== ung Uracil-DNA glycosylase, Clostridioides difficile [Q182G9] ==

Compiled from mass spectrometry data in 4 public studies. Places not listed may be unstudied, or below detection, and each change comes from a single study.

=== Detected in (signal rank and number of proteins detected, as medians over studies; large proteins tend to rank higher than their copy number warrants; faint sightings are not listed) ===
cultured cells; #370 of 1600 (3 studies, 270 to 500)
cultured cells (Clostridioides difficile with Agathobacter rectalis); #430 of 1700 (1 study)

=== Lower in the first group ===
co-culture with Bifidobacterium longum (separated by transwell membrane, 10 h) vs monoculture — Clostridioides difficile ATCC 9689 cells grown in RCM medium in a transwell bottom chamber — 1.7x (n=4)